**Tc00.1047053511215.119 – 69 kDa paraflagellar rod protein, putative, Trypanosoma cruzi**

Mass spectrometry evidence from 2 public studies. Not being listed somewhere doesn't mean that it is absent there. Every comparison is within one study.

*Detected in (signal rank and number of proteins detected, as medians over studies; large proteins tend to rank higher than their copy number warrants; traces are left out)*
epimastigotes | #100 of 7500 (1 study)
cultured cells | #64 of 1900 (1 study)
trypomastigotes | #87 of 3400 (1 study)
cultured cells | #78 of 1900 (1 study)
amastigotes | #930 of 4700 (1 study)

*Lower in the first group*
amastigote vs epimastigote stage [Trypanosoma cruzi CL Brener parasites]: 12× (n=8)